## Protein S100 (S100A2), Chlorocebus sabaeus

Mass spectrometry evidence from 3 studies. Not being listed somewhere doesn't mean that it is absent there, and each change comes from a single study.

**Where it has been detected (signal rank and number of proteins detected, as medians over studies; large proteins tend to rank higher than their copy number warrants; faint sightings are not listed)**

COS-7 cells: rank 670 of 7900 (1 study)
Vero E6 cells: rank 1900 of 6100 (1 study)
Vero E6 cells (Chlorocebus sabaeus with Severe acute respiratory syndrome coronavirus 2): rank 2300 of 5300 (2 studies, 2100 to 2600)